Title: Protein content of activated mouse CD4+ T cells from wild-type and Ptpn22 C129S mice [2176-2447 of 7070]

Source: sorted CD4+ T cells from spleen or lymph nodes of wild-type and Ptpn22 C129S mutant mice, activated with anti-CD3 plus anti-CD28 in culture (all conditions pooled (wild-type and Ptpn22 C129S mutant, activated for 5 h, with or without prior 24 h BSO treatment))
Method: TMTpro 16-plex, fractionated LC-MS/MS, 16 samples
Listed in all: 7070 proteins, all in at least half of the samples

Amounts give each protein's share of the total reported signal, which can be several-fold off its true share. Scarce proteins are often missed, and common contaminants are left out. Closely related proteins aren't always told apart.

Histone acetyltransferase KAT7 (Kat7): 80 ppm; Nucleolar GTP-binding protein 2 (Gnl2): 80 ppm; Dual specificity mitogen-activated protein kinase kinase 1 (Map2k1): 80 ppm; M-phase phosphoprotein 6 (Mphosph6): 80 ppm; Cytochrome b-c1 complex subunit 9 (Uqcr10): 80 ppm; Coiled-coil domain-containing protein 86 (Ccdc86): 80 ppm; COP9 signalosome complex subunit 6 (Cops6): 80 ppm; Vesicle-associated membrane protein 8 (Vamp8): 80 ppm; Syntaxin-5 (Stx5): 80 ppm; 5'-3' exonuclease PLD4 (Pld4): 80 ppm; 2-hydroxyacyl-CoA lyase 2 (Ilvbl): 80 ppm; Synergin gamma (Synrg): 80 ppm; Msx2-interacting protein (Spen): 80 ppm; Nucleolar MIF4G domain-containing protein 1 (Nom1): 80 ppm; Polypeptide N-acetylgalactosaminyltransferase 1 (Galnt1): 80 ppm; Cytoplasmic phosphatidylinositol transfer protein 1 (Pitpnc1): 80 ppm; Zinc finger protein ubi-d4 (Dpf2): 79 ppm; Basement membrane-specific heparan sulfate proteoglycan core protein (Hspg2): 79 ppm; Serine/threonine-protein phosphatase 6 regulatory subunit 3 (Ppp6r3): 79 ppm; Serine/threonine-protein phosphatase 4 regulatory subunit 3A (Ppp4r3a): 79 ppm; Sodium/potassium-transporting ATPase subunit beta-1 (Atp1b1): 79 ppm.
Very long chain fatty acid elongase 5 (Elovl5): 79 ppm; EKC/KEOPS complex subunit Tprkb (Tprkb): 79 ppm; Xaa-Pro dipeptidase (Pepd): 79 ppm; ADP-ribosylhydrolase ARH1 (Adprh): 79 ppm; Type II inositol 3,4-bisphosphate 4-phosphatase (Inpp4b): 79 ppm; Dual specificity mitogen-activated protein kinase kinase 6 (Map2k6): 79 ppm; Ceramide transfer protein (Cert1): 79 ppm; Proteasome subunit beta type-2 (Psmb2): 79 ppm; Poly(A) polymerase alpha (Papola): 79 ppm; Mitochondrial import inner membrane translocase subunit Tim13 (Timm13): 79 ppm; Prefoldin subunit 1 (Pfdn1): 79 ppm; Carbonic anhydrase 2 (Ca2): 79 ppm; Proteasome subunit beta type-9 (Psmb9): 79 ppm; ADP-ribosylation factor-like protein 8B (Arl8b): 79 ppm; Anamorsin (Ciapin1): 79 ppm; Target of EGR1 protein 1 (Toe1): 79 ppm; CD180 antigen (Cd180): 79 ppm; Bromodomain-containing protein 7 (Brd7): 79 ppm; Zinc fingers and homeoboxes protein 2 (Zhx2): 79 ppm; Exosome complex component RRP43 (Exosc8): 79 ppm; EH domain-containing protein 1 (Ehd1): 79 ppm.
Exosome complex component RRP45 (Exosc9): 79 ppm; Oxysterol-binding protein-related protein 8 (Osbpl8): 79 ppm; Galactokinase (Galk1): 78 ppm; Protein transport protein Sec16A (Sec16a): 78 ppm; Rho GTPase-activating protein 30 (Arhgap30): 78 ppm; Large ribosomal subunit protein mL64 (Gadd45gip1): 78 ppm; NAD(P)H-hydrate epimerase (Naxe): 78 ppm; Cytochrome b5 type B (Cyb5b): 78 ppm; RNA-binding protein 34 (Rbm34): 78 ppm; 6-phosphofructo-2-kinase/fructose-2, 6-biphosphatase 3 splice variant 2 (Pfkfb3): 78 ppm; Transcription initiation factor TFIID subunit 1 (Taf1): 78 ppm; Unconventional myosin-Va (Myo5a): 78 ppm; Centrosomal protein of 97 kDa (Cep97): 77 ppm; Pogo transposable element with ZNF domain (Pogz): 77 ppm; Developmentally-regulated GTP-binding protein 2 (Drg2): 77 ppm; Rap1 GTPase-GDP dissociation stimulator 1 (Rap1gds1): 77 ppm; Vesicle-associated membrane protein 2 (Vamp2): 77 ppm; Selenoprotein H (Selenoh): 77 ppm; Vacuolar protein sorting-associated protein 28 homolog (Vps28): 77 ppm; Protein unc-45 homolog A (Unc45a): 77 ppm; PX domain-containing protein kinase-like protein (Pxk): 77 ppm.
Cell division control protein 42 homolog (Cdc42): 77 ppm; URB2 ribosome biogenesis 2 homolog (S. cerevisiae) (Urb2): 77 ppm; G protein pathway suppressor 2 (Gps2): 77 ppm; Forkhead box protein O1 (Foxo1): 77 ppm; Pre-mRNA-splicing factor SLU7 (Slu7): 77 ppm; Enhancer of mRNA-decapping protein 3 (Edc3): 77 ppm; FGFR1 oncogene partner 2 homolog (Fgfr1op2): 77 ppm; Superkiller complex protein 8 (Skic8): 77 ppm; Nuclear cap-binding protein subunit 3 (Ncbp3): 77 ppm; Ubiquitin-like modifier-activating enzyme 5 (Uba5): 77 ppm; Casein kinase II subunit beta (Csnk2b): 76 ppm; Golgin subfamily A member 4 (Golga4): 76 ppm; Protein FAM136A (Fam136a): 76 ppm; Abl interactor 1 (Abi1): 76 ppm; DNA polymerase beta (Polb): 76 ppm; Hsp70-binding protein 1 (Hspbp1): 76 ppm; 60S ribosome subunit biogenesis protein NIP7 homolog (Nip7): 76 ppm; Ankyrin repeat and KH domain containing 1 (Ankhd1): 76 ppm; Probable E3 ubiquitin-protein ligase IRF2BPL (Irf2bpl): 76 ppm; rRNA-processing protein UTP23 homolog (Utp23): 76 ppm; Nuclear receptor-binding protein (Nrbp1): 76 ppm.
Serine/threonine-protein phosphatase 2A 65 kDa regulatory subunit A beta isoform (Ppp2r1b): 76 ppm; Secretory carrier-associated membrane protein 3 (Scamp3): 76 ppm; Ethanolamine-phosphate cytidylyltransferase (Pcyt2): 76 ppm; Anaphase-promoting complex subunit 1 (Anapc1): 76 ppm; Histone-lysine N-methyltransferase SETDB1 (Setdb1): 76 ppm; ARF GTPase-activating protein GIT1 (Git1): 76 ppm; Pyruvate dehydrogenase protein X component, mitochondrial (Pdhx): 76 ppm; Phosphatidylinositol 5-phosphate 4-kinase type-2 beta (Pip4k2b): 76 ppm; Isoamyl acetate-hydrolyzing esterase 1 homolog (Iah1): 76 ppm; BAG family molecular chaperone regulator 1 (Bag1): 76 ppm; BOS complex subunit NOMO1 (Nomo1): 76 ppm; CYFIP-related Rac1 interactor A (Cyria): 76 ppm; Protein transport protein Sec23A (Sec23a): 75 ppm; Poly(A)-specific ribonuclease PARN (Parn): 75 ppm; Eukaryotic initiation factor 4A-II (Eif4a2): 75 ppm; Translin-associated protein X (Tsnax): 75 ppm; Replication factor C subunit 2 (Rfc2): 75 ppm; Tubulin beta-5 chain (Tubb5): 75 ppm; Phosphatidate cytidylyltransferase, mitochondrial (Tamm41): 75 ppm; PDZ and LIM domain protein 2 (Pdlim2): 75 ppm; BRISC and BRCA1-A complex member 1 (Babam1): 75 ppm.
E3 SUMO-protein ligase NSE2 (Nsmce2): 75 ppm; Ninein (Nin): 75 ppm; Holocytochrome c-type synthase (Hccs): 75 ppm; Multiple myeloma tumor-associated protein 2 homolog (Mmtag2): 75 ppm; Reticulon-4 (Rtn4): 75 ppm; Tumor susceptibility gene 101 protein (Tsg101): 75 ppm; Trim12c: 75 ppm; 1-phosphatidylinositol 4,5-bisphosphate phosphodiesterase gamma-2 (Plcg2): 75 ppm; Thymidylate kinase (Dtymk): 74 ppm; Ribosomal protein S6 kinase alpha-5 (Rps6ka5): 74 ppm; L-lactate dehydrogenase B chain (Ldhb): 74 ppm; ESF1 homolog (Esf1): 74 ppm; Leucine-rich repeat and calponin homology domain-containing protein 1 (Lrch1): 74 ppm; Serine palmitoyltransferase 1 (Sptlc1): 74 ppm; Choline dehydrogenase, mitochondrial (Chdh): 74 ppm; Large ribosomal subunit protein eL36 (Rpl36): 74 ppm; Protein CASC3 (Casc3): 74 ppm; Transcription initiation factor TFIID subunit 7 (Taf7): 74 ppm; Aldehyde dehydrogenase family 3 member A2 (Aldh3a2): 74 ppm; Glutaredoxin-3 (Glrx3): 74 ppm; Elongin-A (Eloa): 74 ppm.
Ras-related protein Rab-5A (Rab5a): 74 ppm; Synaptobrevin homolog YKT6 (Ykt6): 74 ppm; E3 ubiquitin-protein ligase RNF114 (Rnf114): 74 ppm; NGFI-A-binding protein 2 (Nab2): 74 ppm; ER membrane protein complex subunit 8 (Emc8): 74 ppm; Prolow-density lipoprotein receptor-related protein 1 (Lrp1): 74 ppm; Histone H1.0 (H1-0): 74 ppm; Tumor necrosis factor alpha-induced protein 3 (Tnfaip3): 74 ppm; DNA ligase 1 (Lig1): 73 ppm; Phospholipid-transporting ATPase IF (Atp11b): 73 ppm; Negative elongation factor B (Nelfb): 73 ppm; Serine/threonine-protein kinase Nek9 (Nek9): 73 ppm; Ankyrin repeat and LEM domain-containing protein 2 (Ankle2): 73 ppm; Rab GDP dissociation inhibitor alpha (Gdi1): 73 ppm; Platelet-activating factor acetylhydrolase IB subunit alpha1 (Pafah1b3): 73 ppm; RIKEN cDNA 9930111J21 gene 1 (9930111J21Rik1): 73 ppm; Integrator complex subunit 12 (Ints12): 73 ppm; CUGBP Elav-like family member 1 (Celf1): 73 ppm; Transcription factor 20 (Tcf20): 73 ppm; Transcription factor BTF3 homolog 4 (Btf3l4): 73 ppm; Optic atrophy 3 protein homolog (Opa3): 73 ppm.
Eukaryotic translation initiation factor 3 subunit F (Eif3f): 73 ppm; Mortality factor 4-like protein 1 (Morf4l1): 73 ppm; Vascular endothelial zinc finger 1 (Vezf1): 73 ppm; Syntaxin-binding protein 3 (Stxbp3): 73 ppm; VPS35 endosomal protein-sorting factor-like (Vps35l): 73 ppm; ATP-binding cassette sub-family D member 1 (Abcd1): 72 ppm; Sphingomyelin phosphodiesterase 4 (Smpd4): 72 ppm; BRCA1-A complex subunit RAP80 (Uimc1): 72 ppm; Terminal nucleotidyltransferase 4B (Tent4b): 72 ppm; Protein FAM3C (Fam3c): 72 ppm; Calpain small subunit 1 (Capns1): 72 ppm; Inhibitor of growth protein 5 (Ing5): 72 ppm; Arfaptin-1 (Arfip1): 72 ppm; PH and SEC7 domain-containing protein 4 (Psd4): 72 ppm; 3-oxoacyl-[acyl-carrier-protein] synthase, mitochondrial (Oxsm): 72 ppm; Nucleoporin NDC1 (Ndc1): 72 ppm; Oligoribonuclease, mitochondrial (Rexo2): 72 ppm; Large proline-rich protein BAG6 (Bag6): 71 ppm; Protein kinase C and casein kinase substrate in neurons protein 2 (Pacsin2): 71 ppm; NudC domain-containing protein 1 (Nudcd1): 71 ppm; Receptor-interacting serine/threonine-protein kinase 3 (Ripk3): 71 ppm.
Delta(3,5)-Delta(2,4)-dienoyl-CoA isomerase, mitochondrial (Ech1): 71 ppm; Ras and Rab interactor 3 (Rin3): 71 ppm; Heterogeneous nuclear ribonucleoprotein H3 (Hnrnph3): 71 ppm; Zinc finger FYVE domain-containing protein 26 (Zfyve26): 71 ppm; Transmembrane protein 9B (Tmem9b): 71 ppm; Exocyst complex component 8 (Exoc8): 71 ppm; WASH complex subunit 1 (Washc1): 71 ppm; Aldehyde dehydrogenase family 16 member A1 (Aldh16a1): 71 ppm; Integrin-linked kinase-associated serine/threonine phosphatase 2C (Ilkap): 71 ppm; Ubiquitin-conjugating enzyme E2 Z (Ube2z): 71 ppm; Protein MON2 homolog (Mon2): 71 ppm; GRAM domain-containing protein 4 (Gramd4): 71 ppm; Regulator of MON1-CCZ1 complex (Rmc1): 71 ppm; WASH complex subunit 5 (Washc5): 71 ppm; Nuclease EXOG, mitochondrial (Exog): 71 ppm; Histone-lysine N-methyltransferase EZH1 (Ezh1): 71 ppm; DNA helicase B (Helb): 70 ppm; Ribosome biogenesis protein NOP53 (Nop53): 70 ppm; Apolipoprotein E (Apoe): 70 ppm; Early growth response protein 1 (Egr1): 70 ppm; Heme oxygenase 1 (Hmox1): 70 ppm.
PAN2-PAN3 deadenylation complex subunit Pan3 (Pan3): 70 ppm; Mitochondrial carnitine/acylcarnitine carrier protein (Slc25a20): 70 ppm; SURP and G-patch domain-containing protein 1 (Sugp1): 70 ppm; Serine-threonine kinase receptor-associated protein (Strap): 70 ppm; Mediator of DNA damage checkpoint protein 1 (Mdc1): 70 ppm; Alpha-aminoadipic semialdehyde dehydrogenase (Aldh7a1): 70 ppm; Ubiquilin-1 (Ubqln1): 70 ppm; Protein mago nashi homolog (Magoh/Magohb): 70 ppm; RNA polymerase II-associated protein 3 (Rpap3): 70 ppm; ATP-dependent DNA helicase Q1 (Recql): 70 ppm; Lipid droplet-associated hydrolase (Ldah): 70 ppm; CWF19-like protein 1 (Cwf19l1): 70 ppm; CLIP-associating protein 2 (Clasp2): 70 ppm; Vacuolar protein sorting-associated protein 11 homolog (Vps11): 70 ppm; Amidophosphoribosyltransferase (Ppat): 70 ppm; 26S proteasome non-ATPase regulatory subunit 10 (Psmd10): 70 ppm; Sorting nexin-27 (Snx27): 70 ppm; Mediator of RNA polymerase II transcription subunit 16 (Med16): 70 ppm; Mediator of RNA polymerase II transcription subunit 23 (Med23): 70 ppm; Signal peptidase complex subunit 3 (Spcs3): 70 ppm; Alpha-1,3/1,6-mannosyltransferase ALG2 (Alg2): 69 ppm.
Ubiquitin-like modifier-activating enzyme ATG7 (Atg7): 69 ppm; NAD-dependent protein deacetylase sirtuin-1 (Sirt1): 69 ppm; Centrosomal protein POC5 (Poc5): 69 ppm; Beta-arrestin-1 (Arrb1): 69 ppm; Integrator complex subunit 9 (Ints9): 69 ppm; Proteasome subunit beta type-7 (Psmb7): 69 ppm; Protein TASOR (Tasor): 69 ppm; General transcription factor IIH subunit 1 (Gtf2h1): 69 ppm; Endoplasmic reticulum-Golgi intermediate compartment protein 1 (Ergic1): 69 ppm; SWI/SNF-related matrix-associated actin-dependent regulator of chromatin subfamily B member 1 (Smarcb1): 69 ppm; Pantothenate kinase 2, mitochondrial (Pank2): 69 ppm; 3'(2'),5'-bisphosphate nucleotidase 1 (Bpnt1): 69 ppm; Alpha-1,2-mannosyltransferase ALG9 (Alg9): 69 ppm; ATP synthase F(0) complex subunit g, mitochondrial (Atp5mg): 69 ppm; Galectin-3 (Lgals3): 69 ppm; Enoyl-[acyl-carrier-protein] reductase, mitochondrial (Mecr): 69 ppm; Alpha-taxilin (Txlna): 69 ppm; Chromobox protein homolog 5 (Cbx5): 69 ppm; Zinc finger protein Aiolos (Ikzf3): 69 ppm; Transcription initiation factor TFIID subunit 5 (Taf5): 69 ppm; ATP-dependent RNA helicase DDX55 (Ddx55): 69 ppm.
Acyl-protein thioesterase 2 (Lypla2): 69 ppm; Terminal uridylyltransferase 7 (Tut7): 69 ppm; Cathepsin S (Ctss): 68 ppm; E3 ubiquitin-protein ligase Hakai (Cbll1): 68 ppm; Mitochondrial inner membrane m-AAA protease component paraplegin (Spg7): 68 ppm; Interferon gamma receptor 1 (Ifngr1): 68 ppm; Tubulin-specific chaperone D (Tbcd): 68 ppm; Nebulin (Neb): 68 ppm; SLIT-ROBO Rho GTPase-activating protein 2 (Srgap2): 68 ppm; Ubiquitin-conjugating enzyme E2 K (Ube2k): 68 ppm; Inactive phospholipase C-like protein 2 (Plcl2): 68 ppm; Importin subunit alpha-3 (Kpna4): 68 ppm; Prefoldin subunit 2 (Pfdn2): 68 ppm; Ubiquitin conjugation factor E4 B (Ube4b): 68 ppm; Arylamine N-acetyltransferase 2 (Nat2): 68 ppm; Tripeptidyl-peptidase 1 (Tpp1): 68 ppm; Transmembrane protein 214 (Tmem214): 68 ppm; Mitofusin-2 (Mfn2): 68 ppm; Pancreatic alpha-amylase 2a5 (Amy2a5): 68 ppm; Vacuolar protein sorting-associated protein 33B (Vps33b): 68 ppm; Probable E3 ubiquitin-protein ligase HERC4 (Herc4): 68 ppm.
DNA dC->dU-editing enzyme APOBEC-3 (Apobec3): 68 ppm; Glutathione S-transferase LANCL1 (Lancl1): 68 ppm; Poly [ADP-ribose] polymerase 2 (Parp2): 68 ppm; NHL repeat-containing protein 2 (Nhlrc2): 68 ppm; Regulatory-associated protein of mTOR (Rptor): 68 ppm; Splicing factor Cactin (Cactin): 68 ppm; RUN and FYVE domain-containing protein 1 (Rufy1): 67 ppm; Beta-glucuronidase (Gusb): 67 ppm; Small ribosomal subunit protein bS6m (Mrps6): 67 ppm; OTU domain-containing protein 4 (Otud4): 67 ppm; Lysine-specific demethylase 5A (Kdm5a): 67 ppm; Alpha-N-acetylglucosaminidase (Naglu): 67 ppm; UBX domain-containing protein 6 (Ubxn6): 67 ppm; aldose reductase (Akr1b10): 67 ppm; Small ribosomal subunit protein mS35 (Mrps35): 67 ppm; ATP-binding cassette sub-family F member 3 (Abcf3): 67 ppm; NFATC2-interacting protein (Nfatc2ip): 67 ppm; Kinesin light chain 4 (Klc4): 67 ppm; ATPase WRNIP1 (Wrnip1): 67 ppm; Bromodomain and PHD finger containing, 1 (Brpf1): 67 ppm.